**D-3-phosphoglycerate dehydrogenase 2 chloroplastic (ZEAMMB73_Zm00001d032114), Zea mays**

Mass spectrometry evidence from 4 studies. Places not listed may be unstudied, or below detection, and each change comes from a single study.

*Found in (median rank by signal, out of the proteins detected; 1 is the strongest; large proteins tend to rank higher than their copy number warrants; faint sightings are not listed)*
  root (Zea mays with Herbaspirillum seropedicae); no. 370 of 1000 (1 study)
  root; no. 510 of 1600 (2 studies, 340 to 680)

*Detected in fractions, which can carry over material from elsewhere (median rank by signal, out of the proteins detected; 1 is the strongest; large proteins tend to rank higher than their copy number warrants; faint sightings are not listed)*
  leaf, depleted of abundant proteins; no. 320 of 2100 (1 study)

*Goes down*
  RuBisCO-depleted leaf extracts of maize inbred B73 | drought (10 days) vs well-watered, in inbred B73 | 3.8-fold (n=3)